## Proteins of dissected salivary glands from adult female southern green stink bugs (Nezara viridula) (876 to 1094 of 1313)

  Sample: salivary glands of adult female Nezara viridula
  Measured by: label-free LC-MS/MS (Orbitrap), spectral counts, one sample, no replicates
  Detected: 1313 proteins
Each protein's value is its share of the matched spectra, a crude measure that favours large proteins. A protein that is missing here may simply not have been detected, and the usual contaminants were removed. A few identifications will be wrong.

gene_name	description	amount (%)
NEZAVI_LOCUS3761	Cytosol aminopeptidase domain-containing protein	0.033
NEZAVI_LOCUS4854	Ig-like domain-containing protein	0.033
NEZAVI_LOCUS5317	Succinyl-CoA:3-ketoacid-coenzyme A transferase	0.033
NEZAVI_LOCUS3738	cAMP-dependent protein kinase type II regulatory subunit	0.033
NEZAVI_LOCUS8338	GST N-terminal domain-containing protein	0.033
NEZAVI_LOCUS11998	Thioredoxin domain-containing protein 17	0.033
NEZAVI_LOCUS3522	NADH dehydrogenase [ubiquinone] 1 beta subcomplex subunit 6	0.027
NEZAVI_LOCUS4444	Reticulocalbin-3	0.027
NEZAVI_LOCUS4535	Exuperantia RNAse H-like domain-containing protein	0.027
NEZAVI_LOCUS3438	Uncharacterized protein	0.027
NEZAVI_LOCUS2142	Ribosome biogenesis regulatory protein	0.027
NEZAVI_LOCUS3092	Uncharacterized protein	0.027
NEZAVI_LOCUS9202	Isochorismatase domain-containing protein 1	0.027
NEZAVI_LOCUS4402	Band 7 domain-containing protein	0.027
NEZAVI_LOCUS2571	Pescadillo homolog	0.027
NEZAVI_LOCUS15284	Cytochrome c domain-containing protein	0.027
NEZAVI_LOCUS13020	Translocon-associated protein subunit delta	0.027
NEZAVI_LOCUS11616	Neuropeptide	0.027
NEZAVI_LOCUS14005	Myosin light chain alkali	0.027
NEZAVI_LOCUS674	GH26 domain-containing protein	0.027
NEZAVI_LOCUS15384	Uncharacterized protein	0.027
NEZAVI_LOCUS14913	Protein phosphatase 1 regulatory subunit 7	0.027
NEZAVI_LOCUS12772	Proteasome subunit beta	0.027
NEZAVI_LOCUS6817	Uncharacterized protein	0.027
NEZAVI_LOCUS3767	Death-associated protein 1	0.027
NEZAVI_LOCUS4012	Uncharacterized protein	0.027
NEZAVI_LOCUS1001	Transmembrane protein 208	0.027
NEZAVI_LOCUS5129	Major facilitator superfamily (MFS) profile domain-containing protein	0.027
NEZAVI_LOCUS307	Core Histone H2A/H2B/H3 domain-containing protein	0.027
NEZAVI_LOCUS926	Phosphotransferase	0.027
NEZAVI_LOCUS11937	Golgi SNAP receptor complex member 2	0.027
NEZAVI_LOCUS9540	Pyrroline-5-carboxylate reductase	0.027
NEZAVI_LOCUS7601	Uncharacterized protein	0.027
NEZAVI_LOCUS3468	EF-hand domain-containing protein	0.027
NEZAVI_LOCUS2597	small monomeric GTPase	0.027
NEZAVI_LOCUS3593	NADH-cytochrome b5 reductase	0.027
NEZAVI_LOCUS236	m7GpppX diphosphatase	0.027
NEZAVI_LOCUS5691	ATP synthase-coupling factor 6, mitochondrial	0.027
NEZAVI_LOCUS7512	Uncharacterized protein	0.027
NEZAVI_LOCUS7783	Beta-1,4-mannosyltransferase	0.027
NEZAVI_LOCUS9625	PDZ domain-containing protein	0.027
NEZAVI_LOCUS6909	Peptidyl-prolyl cis-trans isomerase	0.027
NEZAVI_LOCUS9883	ES1 protein	0.027
NEZAVI_LOCUS11222	Ribosomal RNA-processing protein 4	0.027
NEZAVI_LOCUS12272	Pre-rRNA-processing protein RIX1 N-terminal domain-containing protein	0.027
NEZAVI_LOCUS13911	Iron-binding zinc finger CDGSH type domain-containing protein	0.027
NEZAVI_LOCUS15234	peptidylprolyl isomerase	0.027
NEZAVI_LOCUS6418	NADH dehydrogenase [ubiquinone] iron-sulfur protein 3, mitochondrial	0.027
NEZAVI_LOCUS2358	RRM domain-containing protein	0.027
NEZAVI_LOCUS3467	Cytochrome c oxidase subunit 4	0.027
NEZAVI_LOCUS817	Mitochondrial fission 1 protein	0.027
NEZAVI_LOCUS9858	Dihydropteridine reductase	0.027
NEZAVI_LOCUS127	Diphthine--ammonia ligase	0.027
NEZAVI_LOCUS250	Proteasome subunit beta	0.027
NEZAVI_LOCUS1616	Uncharacterized protein	0.027
NEZAVI_LOCUS1035	Poly [ADP-ribose] polymerase	0.027
NEZAVI_LOCUS3729	UBX domain-containing protein	0.027
NEZAVI_LOCUS497	WD repeat-containing protein 7	0.027
NEZAVI_LOCUS226	Protein Mo25	0.027
NEZAVI_LOCUS15660	Elongator complex protein 1	0.027
NEZAVI_LOCUS7005	Trifunctional purine biosynthetic protein adenosine-3	0.027
NEZAVI_LOCUS7215	ATP-dependent RNA helicase	0.027
NEZAVI_LOCUS7138	NECAP PHear domain-containing protein	0.027
NEZAVI_LOCUS7205	MICOS complex subunit MIC60	0.027
NEZAVI_LOCUS8208	Anamorsin homolog	0.027
NEZAVI_LOCUS8668	Thioredoxin domain-containing protein	0.027
NEZAVI_LOCUS6301	S1 motif domain-containing protein	0.027
NEZAVI_LOCUS5673	D-aminoacyl-tRNA deacylase	0.027
NEZAVI_LOCUS2783	MAGUK p55 subfamily member 6	0.027
NEZAVI_LOCUS2796	Xaa-Pro aminopeptidase 1	0.027
NEZAVI_LOCUS2711	Ubiquitin carboxyl-terminal hydrolase	0.027
NEZAVI_LOCUS6620	Chromodomain-helicase-DNA-binding protein Mi-2 homolog	0.027
NEZAVI_LOCUS6041	lactoylglutathione lyase	0.027
NEZAVI_LOCUS5859	Uncharacterized protein	0.027
NEZAVI_LOCUS3861	PX domain-containing protein	0.027
NEZAVI_LOCUS3668	Probable NADH dehydrogenase [ubiquinone] iron-sulfur protein 7, mitochondrial	0.027
NEZAVI_LOCUS1069	Ero1-like protein	0.027
NEZAVI_LOCUS4451	Glucose-6-phosphate 1-dehydrogenase	0.027
NEZAVI_LOCUS937	26S proteasome non-ATPase regulatory subunit 4	0.027
NEZAVI_LOCUS3118	Carboxypeptidase	0.027
NEZAVI_LOCUS3067	Uncharacterized protein	0.027
NEZAVI_LOCUS1269	Signal transducer and activator of transcription	0.027
NEZAVI_LOCUS5188	U1 small nuclear ribonucleoprotein 70 kDa	0.027
NEZAVI_LOCUS3784	mitogen-activated protein kinase	0.027
NEZAVI_LOCUS3028	Uncharacterized protein	0.027
NEZAVI_LOCUS9038	Pre-mRNA-processing factor 39	0.027
NEZAVI_LOCUS8792	ADP-ribosylation factor-like protein 1	0.027
NEZAVI_LOCUS11439	RNase III domain-containing protein	0.027
NEZAVI_LOCUS13683	Myosin motor domain-containing protein	0.027
NEZAVI_LOCUS15432	Kinesin-like protein KIF13A	0.027
NEZAVI_LOCUS7321	Uncharacterized protein	0.027
NEZAVI_LOCUS9631	Brix domain-containing protein	0.027
NEZAVI_LOCUS12201	S-formylglutathione hydrolase	0.027
NEZAVI_LOCUS11350	coproporphyrinogen oxidase	0.027
NEZAVI_LOCUS11008	MoaB/Mog domain-containing protein	0.027
NEZAVI_LOCUS12477	Malectin domain-containing protein	0.027
NEZAVI_LOCUS12767	Isocitrate dehydrogenase	0.027
NEZAVI_LOCUS14087	Dolichol-phosphate mannosyltransferase subunit 1	0.027
NEZAVI_LOCUS15313	t-SNARE coiled-coil homology domain-containing protein	0.027
NEZAVI_LOCUS15204	Nucleolar complex protein 2 homolog	0.027
NEZAVI_LOCUS9693	Inosine-5'-monophosphate dehydrogenase	0.027
NEZAVI_LOCUS14678	SUEL-type lectin domain-containing protein	0.027
NEZAVI_LOCUS3102	Hydroxysteroid dehydrogenase-like protein 2	0.027
NEZAVI_LOCUS578	Ras-related protein Rac1	0.027
NEZAVI_LOCUS4505	EF-hand domain-containing protein	0.027
NEZAVI_LOCUS15292	Mitochondrial 2-oxoglutarate/malate carrier protein	0.027
NEZAVI_LOCUS14475	LDLR chaperone boca	0.027
NEZAVI_LOCUS11840	VOC domain-containing protein	0.027
NEZAVI_LOCUS12696	Succinate dehydrogenase [ubiquinone] iron-sulfur subunit, mitochondrial	0.027
NEZAVI_LOCUS11327	MHD domain-containing protein	0.027
NEZAVI_LOCUS13703	PB1 domain-containing protein	0.027
NEZAVI_LOCUS6459	small monomeric GTPase	0.027
NEZAVI_LOCUS13499	Tumor protein D54	0.027
NEZAVI_LOCUS13786	Saposin	0.027
NEZAVI_LOCUS13500	Proteasomal ubiquitin receptor ADRM1 homolog	0.027
NEZAVI_LOCUS13851	Angiotensin-converting enzyme	0.022
NEZAVI_LOCUS12815	thioredoxin-dependent peroxiredoxin	0.022
NEZAVI_LOCUS13506	Ribosome assembly factor mrt4	0.022
NEZAVI_LOCUS10652	HIT domain-containing protein	0.022
NEZAVI_LOCUS10871	Casein kinase II subunit beta	0.022
NEZAVI_LOCUS8105	DDRGK domain-containing protein 1	0.022
NEZAVI_LOCUS8609	WD repeat-containing protein 36	0.022
NEZAVI_LOCUS8938	RuvB-like helicase	0.022
NEZAVI_LOCUS10142	Glycoside hydrolase family 19 catalytic domain-containing protein	0.022
NEZAVI_LOCUS11913	26S proteasome non-ATPase regulatory subunit 14	0.022
NEZAVI_LOCUS10987	Uncharacterized protein	0.022
NEZAVI_LOCUS9912	NADH dehydrogenase [ubiquinone] 1 beta subcomplex subunit 10	0.022
NEZAVI_LOCUS9480	AB hydrolase-1 domain-containing protein	0.022
NEZAVI_LOCUS139	Golgi resident protein GCP60	0.022
NEZAVI_LOCUS13754	NTF2-related export protein	0.022
NEZAVI_LOCUS6353	Uncharacterized protein	0.022
NEZAVI_LOCUS7151	Secretory carrier-associated membrane protein	0.022
NEZAVI_LOCUS7610	Glutamate-rich WD repeat-containing protein 1	0.022
NEZAVI_LOCUS9712	H/ACA ribonucleoprotein complex subunit	0.022
NEZAVI_LOCUS6718	Sugar phosphate transporter domain-containing protein	0.022
NEZAVI_LOCUS12637	Protein RER1	0.022
NEZAVI_LOCUS9734	DRBM domain-containing protein	0.022
NEZAVI_LOCUS15566	ER membrane protein complex subunit 1	0.022
NEZAVI_LOCUS2591	Ras-related protein Rab-14	0.022
NEZAVI_LOCUS6376	Uncharacterized protein	0.022
NEZAVI_LOCUS7352	PCI domain-containing protein	0.022
NEZAVI_LOCUS9872	NADP-dependent oxidoreductase domain-containing protein	0.022
NEZAVI_LOCUS13040	Translocator protein	0.022
NEZAVI_LOCUS13956	Uncharacterized protein	0.022
NEZAVI_LOCUS6127	Transcriptional activator protein Pur-beta	0.022
NEZAVI_LOCUS14109	Nucleolar pre-ribosomal-associated protein 1	0.022
NEZAVI_LOCUS11943	Endoplasmic reticulum resident protein 29 C-terminal domain-containing protein	0.022
NEZAVI_LOCUS1661	Hikeshi-like domain-containing protein	0.022
NEZAVI_LOCUS9933	Uncharacterized protein	0.022
NEZAVI_LOCUS3978	Toll-interacting protein	0.022
NEZAVI_LOCUS1116	TRUD domain-containing protein	0.022
NEZAVI_LOCUS1320	diacylglycerol cholinephosphotransferase	0.022
NEZAVI_LOCUS5123	tRNA-dihydrouridine(47) synthase	0.022
NEZAVI_LOCUS3901	Golgi phosphoprotein 3	0.022
NEZAVI_LOCUS5121	non-specific serine/threonine protein kinase	0.022
NEZAVI_LOCUS5203	Transcription factor 25	0.022
NEZAVI_LOCUS3659	Farnesoic acid O-methyl transferase domain-containing protein	0.022
NEZAVI_LOCUS3983	Ataxin-2 C-terminal domain-containing protein	0.022
NEZAVI_LOCUS4276	PH domain-containing protein	0.022
NEZAVI_LOCUS6664	Solute carrier family 66 member 3	0.022
NEZAVI_LOCUS6725	Nucleolar protein 6	0.022
NEZAVI_LOCUS7377	Uncharacterized protein	0.022
NEZAVI_LOCUS8004	guanylate kinase	0.022
NEZAVI_LOCUS8574	Beta-centractin	0.022
NEZAVI_LOCUS6381	GTP cyclohydrolase 1 feedback regulatory protein	0.022
NEZAVI_LOCUS14490	PAT complex subunit CCDC47	0.022
NEZAVI_LOCUS7562	Bis(5'-nucleosyl)-tetraphosphatase [asymmetrical]	0.022
NEZAVI_LOCUS5501	HMG box domain-containing protein	0.022
NEZAVI_LOCUS3523	peptidylglycine monooxygenase	0.022
NEZAVI_LOCUS5616	Golgi integral membrane protein 4	0.022
NEZAVI_LOCUS5228	Ribosome production factor 2 homolog	0.022
NEZAVI_LOCUS3512	TEP1-F	0.022
NEZAVI_LOCUS4852	Calcium/calmodulin-dependent protein kinase type 1	0.022
NEZAVI_LOCUS5631	Alpha-mannosidase	0.022
NEZAVI_LOCUS4768	Protein kinase C and casein kinase substrate in neurons protein 2	0.022
NEZAVI_LOCUS4337	SGTA homodimerisation domain-containing protein	0.022
NEZAVI_LOCUS978	RRM domain-containing protein	0.022
NEZAVI_LOCUS3533	Protein lingerer	0.022
NEZAVI_LOCUS1886	GDP-mannose 4,6-dehydratase	0.022
NEZAVI_LOCUS2800	RNA cytidine acetyltransferase	0.022
NEZAVI_LOCUS1128	SWI/SNF complex subunit SMARCC2	0.022
NEZAVI_LOCUS3472	Protein Malvolio	0.022
NEZAVI_LOCUS169	UDP-N-acetylglucosamine diphosphorylase	0.022
NEZAVI_LOCUS1970	Cyclin-dependent kinase 10	0.022
NEZAVI_LOCUS5594	Helicase SKI2W	0.022
NEZAVI_LOCUS2586	1-Cys peroxiredoxin	0.022
NEZAVI_LOCUS1786	Serine-threonine kinase receptor-associated protein	0.022
NEZAVI_LOCUS717	Uncharacterized protein	0.022
NEZAVI_LOCUS3632	Short-chain specific acyl-CoA dehydrogenase, mitochondrial	0.022
NEZAVI_LOCUS455	Prolactin regulatory element-binding protein	0.022
NEZAVI_LOCUS103	Golgin subfamily A conserved domain-containing protein	0.022
NEZAVI_LOCUS1524	Activator of Hsp90 ATPase AHSA1-like N-terminal domain-containing protein	0.022
NEZAVI_LOCUS941	Insulin-degrading enzyme	0.022
NEZAVI_LOCUS2136	Ribose-phosphate pyrophosphokinase N-terminal domain-containing protein	0.022
NEZAVI_LOCUS3615	NIPSNAP domain-containing protein	0.022
NEZAVI_LOCUS240	Heat shock protein 40	0.022
NEZAVI_LOCUS61	Nuclear pore protein	0.022
NEZAVI_LOCUS610	Large proline-rich protein BAG6	0.022
NEZAVI_LOCUS632	Uncharacterized protein	0.022
NEZAVI_LOCUS241	Transcription elongation factor	0.022
NEZAVI_LOCUS409	Cysteine proteinase CG12163	0.022
EIF6	Eukaryotic translation initiation factor 6	0.022
NEZAVI_LOCUS8066	acylaminoacyl-peptidase	0.022
NEZAVI_LOCUS8090	Cell growth-regulating nucleolar protein	0.022
NEZAVI_LOCUS1624	vesicle-fusing ATPase	0.022
NEZAVI_LOCUS681	GH26 domain-containing protein	0.022
NEZAVI_LOCUS6753	Uncharacterized protein	0.022
NEZAVI_LOCUS2909	6-phosphogluconolactonase	0.022
NEZAVI_LOCUS1273	SKP1 component POZ domain-containing protein	0.022
NEZAVI_LOCUS4061	Protein UBASH3A homolog	0.022
NEZAVI_LOCUS2004	Translation initiation factor eIF2B subunit epsilon	0.022
NEZAVI_LOCUS14437	Glycogen debranching enzyme	0.022
NEZAVI_LOCUS10217	2-oxoisovalerate dehydrogenase subunit alpha	0.022
NEZAVI_LOCUS11193	Gelsolin-like domain-containing protein	0.022
NEZAVI_LOCUS6119	U1-type domain-containing protein	0.022
NEZAVI_LOCUS15442	Transmembrane 9 superfamily member	0.022
NEZAVI_LOCUS15395	E3 ubiquitin-protein ligase listerin	0.022
NEZAVI_LOCUS14866	Cleft lip and palate associated transmembrane protein	0.022
NEZAVI_LOCUS15885	Endophilin-A	0.022